PF3D7_1237800 Ubiquitin-like modifier HUB1, putative in Plasmodium falciparum

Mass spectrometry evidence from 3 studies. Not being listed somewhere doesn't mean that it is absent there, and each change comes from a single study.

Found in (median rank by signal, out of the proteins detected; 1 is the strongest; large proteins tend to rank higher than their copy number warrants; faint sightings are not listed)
- cultured cells — no. 1700 of 3800 (2 studies, 1500 to 2000)
- asexual blood stage (Plasmodium falciparum with Homo sapiens) — no. 2300 of 5900 (1 study)
- gametocytes — no. 3100 of 4700 (1 study)